## SM 39:2;O2

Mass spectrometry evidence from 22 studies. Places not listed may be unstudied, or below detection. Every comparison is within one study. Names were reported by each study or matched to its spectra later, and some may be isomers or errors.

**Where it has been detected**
  blood plasma (Homo sapiens); 5 studies
  blood plasma (Mus musculus); 2 studies
  heart (Mus musculus); 2 studies
  blood plasma (Rattus norvegicus); 2 studies
  blood plasma (Bos taurus); 1 study
  urine (Homo sapiens); 1 study
  breast milk (Homo sapiens); 1 study
  subcutaneous adipose tissue (Homo sapiens); 1 study
  visceral adipose tissue (Homo sapiens); 1 study
  liver (Homo sapiens); 1 study
  blood serum (Homo sapiens); 1 study
  aortic valve (Homo sapiens); 1 study
  blood (Homo sapiens); 1 study
  lung airways (Mus musculus); 1 study
  blood serum (Mus musculus); 1 study
  blood serum (Mus musculus with Toxoplasma gondii); 1 study
  bone marrow-derived macrophages (Mus musculus); 1 study
  blood serum (Rattus norvegicus); 1 study
  heart (Rattus norvegicus); 1 study
  lung (Rattus norvegicus); 1 study

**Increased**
  fibrotic vs mildly diseased section, in tricuspid aortic valve tissue from female patients with fibro-calcific aortic valve disease: 2.8× (n=6)
  calcific vs mildly diseased section, in tricuspid aortic valve tissue from female patients with fibro-calcific aortic valve disease: 3.3× (n=6)
  calcific vs mildly diseased section, in tricuspid aortic valve tissue from male patients with fibro-calcific aortic valve disease: 1.9× (n=8)
  calcific vs mildly diseased section, in bicuspid aortic valve tissue from female patients with fibro-calcific aortic valve disease: 3.2× (n=4)
  calcific vs mildly diseased section, in bicuspid aortic valve tissue from male patients with fibro-calcific aortic valve disease: 3.1× (n=4)
  minimal change disease vs healthy, in human urine: 1.8× (n=10)

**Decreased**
  db/db diabetic vs db/m control, both at daytime (ZT5), in EDTA blood plasma of 10-month-old male db/db mice vs EDTA blood plasma of 10-month-old male db/m mice: 2.8× (n=4)
  db/db diabetic vs db/m control, both at night (ZT17), in EDTA blood plasma of 10-month-old male db/db mice vs EDTA blood plasma of 10-month-old male db/m mice: 5.1× (n=3)
  high-fat diet vs low-fat control diet, after meal, in blood plasma of rats fed a high-fat diet vs blood plasma of rats fed a low-fat control diet: 1.8× (n=10)